H2bc4, Histone H2B type 1-C/E/G in Mus musculus

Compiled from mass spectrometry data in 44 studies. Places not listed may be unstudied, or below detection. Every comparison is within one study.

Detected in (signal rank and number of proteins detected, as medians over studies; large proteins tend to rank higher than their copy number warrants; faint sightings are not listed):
- cortical GFP-negative cells — #1 of 3200 (1 study)
- prostate — #6 of 3100 (2 studies, 5 to 8)
- lineage-negative bone marrow cells — #8 of 4000 (1 study)
- alveolar type 2 cells — #9 of 3700 (1 study)
- bone marrow myeloid cells — #5 of 300 (1 study)
- neural progenitor cells — #10 of 1100 (1 study)
- ileum — #13 of 1100 (1 study)
- ileum (Mus musculus with Schistosoma mansoni) — #13 of 1100 (1 study)
- dorsal root ganglion macrophages — #21 of 1900 (1 study)
- PMJ2-R cells — #11 of 370 (1 study)
- TtT/GF cells — #27 of 2000 (1 study)
- small mesenteric artery — #24 of 1100 (1 study)
- middle cerebral artery — #32 of 1100 (1 study)
- periodontal ligament — #25 of 500 (1 study)
- dendritic cells — #27 of 560 (1 study)
- colon (Mus musculus with Citrobacter rodentium) — #93 of 4700 (1 study)
- tendon — #32 of 210 (1 study)
- embryonic heart ventricle — #51 of 500 (1 study)
- hepatocellular carcinoma tumor — #77 of 1100 (1 study)
- lacrimal gland — #130 of 1500 (1 study)
- seminal vesicle — #100 of 560 (1 study)
- aortic arch — #180 of 1700 (1 study)
- muscle — #180 of 840 (1 study)
- kidney (Mus musculus with Mouse kidney parvovirus) — #320 of 2100 (1 study)
- sperm — #890 of 4200 (1 study)
- kidney — #3500 of 5100 (3 studies, 160 to 3500)
- lung — #4100 of 6600 (1 study)

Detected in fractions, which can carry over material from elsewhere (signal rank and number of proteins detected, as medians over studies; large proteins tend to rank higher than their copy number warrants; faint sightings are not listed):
- forebrain excitatory neurons, nucleus — #1 of 2100 (1 study)
- AML12 cells, extracellular vesicles — #5 of 240 (1 study)
- spinal cord, insoluble fraction — #26 of 3800 (1 study)
- liver, decellularized extracellular matrix — #9 of 140 (1 study)
- small intestine, extracellular vesicles — #34 of 900 (1 study)
- placenta, extracellular vesicles — #42 of 1200 (1 study)
- retina, membranes — #50 of 1100 (1 study)
- striatum, synaptic membranes — #84 of 3000 (1 study)
- dermal fibroblasts, extracellular matrix — #17 of 110 (1 study)
- hippocampus, synaptic membranes — #110 of 2900 (1 study)
- pancreas, peptide fraction (molecular weight cut-off filtrate) — #72 of 510 (1 study)
- urinary bladder, integral membranes — #150 of 1800 (1 study)
- prefrontal cortex, synaptic membranes — #190 of 3100 (1 study)
- cerebral cortex, synaptic fraction — #160 of 1700 (1 study)
- spleen, integral membranes — #190 of 2200 (1 study)
- lung, integral membranes — #220 of 2200 (1 study)
- intestine, integral membranes — #230 of 1900 (1 study)
- 4T1 cells, microvesicles — #110 of 460 (1 study)
- skeletal muscle, integral membranes — #330 of 1100 (1 study)
- brain microvessels, microvascular fragments — #2300 of 9100 (1 study)

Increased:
- Pkp2 conditional knockout vs control [right ventricle of mice]: 1.3-fold (n=5)

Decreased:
- traumatic brain injury (24 h) vs sham [FACS-sorted GFP-positive GABAergic interneurons from the contralateral cortex of young GAD67-GFP mice]: 1.5-fold (n=6)
- Ba-EVs (periodontitis model) vs control EVs [extracellular vesicles from mouse macrophage cultures]: 4-fold (n=3)

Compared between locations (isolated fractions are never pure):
- cerebellum vs hippocampus, males [Mus musculus synaptic membranes]: 1.7-fold higher (n=4)

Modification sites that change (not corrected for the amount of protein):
- K121 ubiquitination (K-GG remnant) (Q6ZWY9): high-fat diet-induced obesity vs lean chow diet [epididymal white adipose tissue of male C57BL/6J mice]: 1.9-fold lower (n=3)
- Y38 phosphotyrosine (Q6ZWY9): Fgfr2 lacking exon 18 vs full-length Fgfr2 [mouse NMuMG mammary epithelial cells stably expressing the indicated construct]: 2-fold lower (n=3)
- Y41 phosphotyrosine (Q6ZWY9): Fgfr2 lacking exon 18 vs full-length Fgfr2 [mouse NMuMG mammary epithelial cells stably expressing the indicated construct]: 1.6-fold lower (n=3)
- Y43 phosphotyrosine (Q6ZWY9): Fgfr2 lacking exon 18 vs full-length Fgfr2 [mouse NMuMG mammary epithelial cells stably expressing the indicated construct]: 3.4-fold lower (n=3)